## Homo sapiens Sorting nexin-5 (SNX5) [Q9Y5X3] (entries 1 to 238 of 954)

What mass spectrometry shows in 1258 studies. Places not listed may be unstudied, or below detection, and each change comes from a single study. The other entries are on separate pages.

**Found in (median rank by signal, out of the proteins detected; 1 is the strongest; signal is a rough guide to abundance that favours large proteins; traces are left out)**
- iPSC-derived retinal pigment epithelium — rank 400 of 7600 (1 study)
- retinal pigment epithelium — rank 460 of 7100 (1 study)
- synovial membrane — rank 460 of 7000 (1 study)
- spleen — rank 370 of 3200 (1 study)
- adipose tissue mast cells — rank 360 of 3000 (1 study)
- kidney tubulointerstitium — rank 550 of 6800 (1 study)
- BeWo b30 cells — rank 440 of 4000 (1 study)
- mammary epithelial and breast cancer cell lines — rank 460 of 4300 (1 study)
- iPSC-derived macrophages — rank 510 of 4500 (4 studies, 380 to 810)
- LS1034 cells — rank 700 of 7900 (1 study)
- differentiated neural progenitor cells — rank 610 of 5900 (1 study)
- NALM-6 cells — rank 750 of 8100 (1 study)
- SK-MEL-239 cells — rank 580 of 4700 (1 study)
- AML blasts — rank 680 of 5800 (2 studies, 650 to 700)
- iPSC-derived microglia — rank 640 of 4800 (4 studies, 430 to 830)
- kidney tubules — rank 650 of 5000 (1 study)
- microglia — rank 800 of 7200 (1 study)
- skin-derived mast cells — rank 610 of 4100 (1 study)
- naive B cells — rank 550 of 3300 (2 studies, 510 to 580)
- 1321N1 cells — rank 1000 of 11000 (1 study)
- WM239A cells — rank 840 of 7200 (1 study)
- SK-MEL-28 cells — rank 830 of 7000 (2 studies, 670 to 1000)
- THP-1 macrophages (Homo sapiens with Vaccinia virus) — rank 850 of 7200 (1 study)
- cervical squamous cell carcinoma cells — rank 800 of 6300 (1 study)
- T2 cells — rank 710 of 4700 (1 study)
- Caco-2 cells (Homo sapiens with Severe acute respiratory syndrome coronavirus 2) — rank 740 of 5100 (4 studies, 300 to 1100)
- AML cells — rank 810 of 6000 (3 studies, 720 to 1700)
- B cells — rank 560 of 2900 (3 studies, 550 to 1900)
- skull bone marrow — rank 690 of 4300 (1 study)
- trophectoderm-like cells — rank 980 of 8600 (1 study)
- lymph node — rank 480 of 2000 (1 study)
- MD55A3 cells — rank 930 of 7700 (1 study)
- HFFF-TERT fibroblasts (Homo sapiens with human cytomegalovirus) — rank 820 of 5800 (1 study)
- U1 cells (Homo sapiens with Human immunodeficiency virus 1) — rank 870 of 6400 (1 study)
- A549 cells (Homo sapiens with Simian adenovirus Y25 with Severe acute respiratory syndrome coronavirus 2) — rank 870 of 6400 (1 study)
- mesangial cells — rank 900 of 6800 (1 study)
- pelvis bone marrow — rank 820 of 5500 (1 study)
- B-ALL cells — rank 470 of 1800 (1 study)
- gingival fibroblasts (Homo sapiens with Human alphaherpesvirus 1) — rank 800 of 5200 (1 study)
- Huh7 cells (Homo sapiens with SARS coronavirus) — rank 900 of 6500 (1 study)
- Huh7 cells (Homo sapiens with Severe acute respiratory syndrome coronavirus 2) — rank 870 of 5900 (2 studies, 340 to 1400)
- RC-K8 cells — rank 1000 of 7800 (1 study)
- JJN-3 cells — rank 1000 of 8400 (1 study)
- peripheral blood mononuclear cells — rank 880 of 5900 (5 studies, 530 to 1700)
- GAMG cells — rank 960 of 7000 (2 studies, 820 to 1100)
- KM12L4a cells — rank 870 of 5600 (1 study)
- SNU-C5 cells (Homo sapiens with Escherichia coli) — rank 1100 of 9100 (1 study)
- NCI-H929 cells — rank 1100 of 8500 (1 study)
- CD34+ bone marrow cells — rank 740 of 4100 (1 study)
- stem cell-derived cerebral organoids — rank 870 of 5600 (1 study)
- OCI cells — rank 630 of 2900 (1 study)
- embryoid bodies — rank 1000 of 7200 (1 study)
- lymphoma cell lines — rank 1100 of 9100 (1 study)
- articular chondrocytes — rank 1000 of 7200 (1 study)
- chronic lymphocytic leukemia cells — rank 740 of 3800 (3 studies, 480 to 850)
- GP2d cells — rank 940 of 6200 (1 study)
- SNU-C5 cells — rank 1100 of 8000 (1 study)
- VCaP cells — rank 950 of 6300 (2 studies, 800 to 1100)
- lymphoblastoid cells — rank 720 of 3600 (2 studies, 490 to 940)
- midbrain organoids — rank 950 of 6300 (1 study)
- MNT-1 cells — rank 910 of 5800 (2 studies, 880 to 940)
- 451Lu cells — rank 760 of 4000 (1 study)
- trophoblast stem cells — rank 870 of 5200 (2 studies, 720 to 1000)
- kidney cortex — rank 830 of 4600 (2 studies, 630 to 1000)
- OCI-Ly1 cells — rank 1100 of 7900 (1 study)
- monocyte-derived macrophages — rank 770 of 3900 (10 studies, middle half 540 to 1200)
- COR-L24 cells — rank 1200 of 8500 (1 study)
- intermediate monocytes — rank 800 of 4100 (1 study)
- leukemic stem/progenitor cells — rank 1100 of 7800 (1 study)
- nasal mucosa — rank 790 of 4000 (1 study)
- CD34+ hematopoietic stem/progenitor cells — rank 1100 of 7000 (1 study)
- RPMI-8226 cells — rank 890 of 4900 (3 studies, 870 to 1500)
- TEX cells — rank 1100 of 6800 (1 study)
- adrenal gland — rank 1000 of 6300 (3 studies, 850 to 1300)
- tumor-associated macrophages — rank 890 of 4700 (2 studies, 440 to 1300)
- stem cell-derived cardiomyocyte aggregates — rank 820 of 4000 (1 study)
- U937 cells — rank 960 of 5400 (6 studies, 750 to 2100)
- UT-7 cells — rank 1000 of 5900 (1 study)
- iPSC-derived midbrain progenitor cells — rank 1100 of 6700 (1 study)
- vertebra bone marrow — rank 980 of 5400 (1 study)
- A375 cells — rank 1000 of 5800 (13 studies, middle half 980 to 1400)
- MV4-11 cells — rank 1100 of 6300 (6 studies, 840 to 1300)
- 293T cells (Homo sapiens with Severe acute respiratory syndrome coronavirus 2) — rank 1200 of 7600 (1 study)
- 2102Ep cells — rank 760 of 3200 (1 study)
- ME-1 cells — rank 1000 of 5800 (1 study)
- IGROV1 cells — rank 970 of 5200 (1 study)
- CaOV3 cells — rank 960 of 5000 (1 study)
- liver spheroids — rank 1000 of 5900 (1 study)
- pleura — rank 1000 of 5500 (1 study)
- SK-MEL-2 cells — rank 1100 of 6600 (1 study)
- metastatic pancreatic ductal adenocarcinoma tumor — rank 1200 of 7000 (1 study)
- mobilized peripheral blood CD34+ cells — rank 1300 of 8300 (1 study)
- A549-ACE2 cells — rank 1100 of 5700 (3 studies, 540 to 1500)
- iPSC-derived cardioids — rank 950 of 4600 (1 study)
- HEK293A cells — rank 930 of 4400 (1 study)
- thyroid gland — rank 880 of 4000 (3 studies, 480 to 950)
- TT cells — rank 1300 of 8100 (1 study)
- PL-21 cells — rank 1100 of 5700 (1 study)
- MM.1S cells — rank 1100 of 5600 (8 studies, middle half 930 to 1200)
- H441 cells — rank 1200 of 7700 (2 studies, 1200 to 1300)
- A549-ACE2 cells (Homo sapiens with Severe acute respiratory syndrome coronavirus 2) — rank 1100 of 5700 (3 studies, 540 to 1600)
- A549-hACE2 cells — rank 1200 of 6700 (1 study)
- EA.hy926 cells — rank 1300 of 7900 (2 studies, 1000 to 1500)
- vertebra — rank 1100 of 5700 (1 study)
- A549-hACE2 cells (Homo sapiens with Severe acute respiratory syndrome coronavirus 2) — rank 1200 of 6700 (1 study)
- glioblastoma cells — rank 1000 of 5000 (6 studies, 780 to 1900)
- kidney — rank 800 of 3100 (8 studies, middle half 780 to 910)
- LX-2 cells — rank 1200 of 7300 (2 studies, 750 to 1700)
- LS180 cells — rank 1500 of 11000 (1 study)
- naive pluripotent stem cells — rank 950 of 4300 (1 study)
- colon cancer cells — rank 1100 of 6100 (1 study)
- bronchoalveolar lavage fluid — rank 830 of 3200 (2 studies, 780 to 890)
- BT-549 cells — rank 1100 of 5900 (4 studies, 710 to 1300)
- Kasumi-1 cells — rank 990 of 4500 (3 studies, 620 to 1000)
- UPMM2 cells — rank 810 of 3000 (1 study)
- Huh7 cells (Homo sapiens with MERS coronavirus) — rank 1200 of 6900 (1 study)
- foreskin fibroblasts — rank 1100 of 5100 (2 studies, 790 to 1300)
- CD4+ T cells — rank 1300 of 7700 (3 studies, 1200 to 4200)
- KM12C cells — rank 1200 of 6800 (1 study)
- AC16 cells (Homo sapiens with Severe acute respiratory syndrome coronavirus 2) — rank 980 of 4400 (1 study)
- A549 cells (Homo sapiens with Influenza A virus) — rank 1300 of 7100 (4 studies, 880 to 2300)
- right atrium — rank 1100 of 5200 (2 studies, 840 to 1300)
- oral squamous cell carcinoma — rank 1000 of 4600 (1 study)
- pancreatic tumor — rank 1300 of 7600 (3 studies, 920 to 1600)
- melanoma tumor — rank 780 of 2700 (1 study)
- SEM cells — rank 1400 of 8100 (1 study)
- SW1463 cells — rank 1400 of 8600 (1 study)
- hepatocyte-like cells — rank 860 of 3300 (1 study)
- monocyte-derived dendritic cells — rank 700 of 2100 (1 study)
- KMS-34 cells — rank 1000 of 4700 (1 study)
- SET-2 cells — rank 1200 of 5900 (1 study)
- Caco-2 cells — rank 1100 of 4900 (6 studies, 440 to 1700)
- skin mast cells — rank 820 of 2900 (1 study)
- hematopoietic stem cells — rank 900 of 3500 (1 study)
- cultured cancer cells — rank 1400 of 8300 (1 study)
- CD8+ CAR-T cells — rank 1200 of 6400 (1 study)
- patient-derived tumoroids — rank 1200 of 6600 (1 study)
- JeKo-1 cells — rank 1100 of 5500 (1 study)
- tonsil — rank 920 of 3600 (2 studies, 540 to 1300)
- HT-29 cells — rank 1300 of 7100 (6 studies, 600 to 2300)
- 293T cells — rank 1100 of 5400 (2 studies, 1100 to 1200)
- iris — rank 810 of 2800 (1 study)
- H1299 cells — rank 1300 of 7300 (3 studies, 1100 to 2100)
- 2-cell embryo — rank 1200 of 6100 (1 study)
- HaCaT cells (Homo sapiens with Human alphaherpesvirus 1) — rank 1200 of 5800 (1 study)
- oocytes — rank 680 of 1900 (1 study)
- C3A cells — rank 920 of 3400 (1 study)
- KBM-7 cells — rank 1400 of 7500 (1 study)
- SIG-M5 cells — rank 1200 of 5800 (1 study)
- MOLM-13 cells — rank 1100 of 4800 (4 studies, 850 to 1600)
- mitral valve — rank 860 of 3000 (1 study)
- cartilage chondrocytes — rank 880 of 3100 (1 study)
- T-ALL cells — rank 1100 of 4800 (2 studies, 840 to 1300)
- OCI-AML5 cells — rank 1200 of 5900 (1 study)
- THP-1 macrophages — rank 1100 of 4800 (8 studies, middle half 1000 to 1200)
- HepG2 cells — rank 1200 of 5800 (21 studies, middle half 1100 to 1500)
- Huh7 cells — rank 1400 of 7300 (10 studies, middle half 1200 to 1600)
- bone marrow plasma cells — rank 1100 of 4900 (2 studies, 740 to 1500)
- SD-1 cells — rank 1200 of 5700 (1 study)
- MDA-MB-415 cells — rank 1000 of 4000 (1 study)
- SNU-475 cells — rank 520 of 1000 (1 study)
- monocytes (Homo sapiens with Zika virus) — rank 860 of 2800 (1 study)
- QBI-293 cells — rank 1300 of 7000 (1 study)
- PLB-985 cells — rank 1200 of 5900 (1 study)
- tear fluid — rank 900 of 3100 (4 studies, 660 to 1400)
- T47D cells — rank 1100 of 4300 (8 studies, middle half 860 to 1300)
- Mono-Mac-6 cells — rank 1300 of 6000 (1 study)
- fibroblasts (Homo sapiens with human cytomegalovirus) — rank 1300 of 6600 (1 study)
- pericytes (Homo sapiens with Severe acute respiratory syndrome coronavirus 2) — rank 1300 of 6500 (1 study)
- luminal progenitor cells — rank 1300 of 5800 (1 study)
- U-87 MG cells — rank 1400 of 7400 (3 studies, 910 to 1900)
- pericytes (Homo sapiens with Human immunodeficiency virus 1 with Severe acute respiratory syndrome coronavirus 2) — rank 1300 of 6500 (1 study)
- OCI-AML2 cells — rank 1200 of 5200 (2 studies, 1000 to 1400)
- MCF7 and T47D cells — rank 1400 of 7400 (1 study)
- HEK293T cells — rank 1200 of 5300 (45 studies, middle half 1000 to 1600)
- monocyte-derived mature dendritic cells (Homo sapiens with Human alphaherpesvirus 2) — rank 1000 of 3900 (1 study)
- U251 cells — rank 1200 of 5400 (3 studies, 1000 to 2000)
- THP-1 cells — rank 1100 of 4400 (19 studies, middle half 810 to 1500)
- HFFF-TERT fibroblasts — rank 1400 of 6900 (2 studies, 780 to 2000)
- ovarian clear cell carcinoma cells — rank 1300 of 6100 (1 study)
- circulating osteoprogenitor cells — rank 890 of 2900 (1 study)
- NT2-D1 cells — rank 1200 of 4800 (1 study)
- RMG-1 cells — rank 840 of 2500 (1 study)
- UM-UC-3 cells — rank 1100 of 4100 (2 studies, 860 to 1300)
- BE(2)-C cells — rank 1200 of 5400 (2 studies, 530 to 2000)
- intestine — rank 860 of 2600 (1 study)
- MOLT-4 cells — rank 1300 of 5600 (2 studies, 1100 to 1400)
- SK-BR-3 cells — rank 1300 of 5600 (3 studies, 710 to 1300)
- SK-MEL-147 cells — rank 1500 of 8000 (1 study)
- anterior lens capsule — rank 1300 of 5500 (1 study)
- T24 cells — rank 1400 of 6400 (2 studies, 1300 to 1500)
- A2780 cells — rank 1300 of 6100 (4 studies, 910 to 1600)
- synovial fibroblasts — rank 1300 of 6000 (1 study)
- MEL202 R625G-DEG cells — rank 1500 of 7900 (1 study)
- A549 cells (Homo sapiens with Influenza B virus) — rank 1200 of 5300 (1 study)
- A431/CCKBR cells — rank 1000 of 3500 (1 study)
- HFFF-TERT fibroblasts (Homo sapiens with Vaccinia virus) — rank 1400 of 6900 (2 studies, 830 to 2000)
- monocyte-derived mature dendritic cells — rank 1100 of 3900 (1 study)
- glioblastoma tumor — rank 960 of 3100 (1 study)
- NCI-H1568 cells — rank 1500 of 7200 (1 study)
- carotid atherosclerotic plaque — rank 950 of 3000 (2 studies, 710 to 1200)
- HFFF-TERT fibroblasts (Homo sapiens with Human betaherpesvirus 5) — rank 1400 of 7000 (2 studies, 1100 to 1800)
- MM6 cells — rank 1300 of 5900 (1 study)
- KM12SM cells — rank 1400 of 6700 (1 study)
- low-grade serous ovarian carcinoma cell lines — rank 1300 of 5500 (1 study)
- THP-1 cells (Homo sapiens with Semliki Forest virus) — rank 1200 of 4900 (1 study)
- Ramos cells — rank 1200 of 4500 (5 studies, 1000 to 2000)
- exocrine pancreas — rank 1300 of 5800 (2 studies, 1300 to 1400)
- induced pluripotent stem cells — rank 1500 of 7300 (18 studies, middle half 1300 to 1900)
- hepatic progenitor cells — rank 1000 of 3400 (1 study)
- bladder cancer cell lines — rank 1200 of 4900 (1 study)
- NB4 cells — rank 1200 of 4900 (2 studies, 870 to 1600)
- telencephalic organoids — rank 1400 of 5900 (1 study)
- C1R cells — rank 840 of 2200 (1 study)
- Ewing sarcoma cells — rank 1500 of 7300 (1 study)
- Ewing sarcoma xenograft tumors (Homo sapiens with Mus musculus) — rank 1300 of 5600 (1 study)
- subcutaneous adipose tissue — rank 980 of 3100 (4 studies, 640 to 1400)
- LN-229 cells — rank 790 of 2000 (2 studies, 610 to 970)
- epithelial cells — rank 950 of 2900 (1 study)
- BEAS-2B cells — rank 1300 of 5100 (2 studies, 1100 to 1500)
- mature monocyte-derived dendritic cells (Homo sapiens with human herpesvirus 2) — rank 1100 of 3800 (1 study)
- Merkel cell carcinoma xenograft tumor (Homo sapiens with Mus musculus) — rank 1800 of 11000 (1 study)
- HEL92.1.7 cells — rank 1400 of 5800 (1 study)
- A549 cells — rank 1400 of 6200 (29 studies, middle half 1200 to 1700)
- Panc-1 cells — rank 1400 of 6200 (6 studies, 900 to 2400)
- lung adenocarcinoma cells — rank 1500 of 7100 (2 studies, 1200 to 1900)
- RS4;11 cells — rank 1400 of 5800 (1 study)
- OCI-AML3 cells — rank 1200 of 4300 (3 studies, 970 to 1700)
- pelvis — rank 1300 of 5400 (1 study)
- lentoid bodies — rank 1700 of 8700 (1 study)
- HMy2.C1R cells — rank 1600 of 7700 (1 study)
- SNU-387 cells — rank 1400 of 6300 (2 studies, 1200 to 1700)
- Jurkat cells — rank 1400 of 5600 (19 studies, middle half 1100 to 1500)
- BLM cells — rank 1600 of 7700 (1 study)
- LPS141 cells — rank 1500 of 6600 (1 study)
- OVCAR-8 cells — rank 1500 of 6300 (2 studies, 1400 to 1500)
- GSC456 glioblastoma stem cells — rank 1500 of 7000 (1 study)
- melanoma — rank 1600 of 7300 (3 studies, 930 to 1700)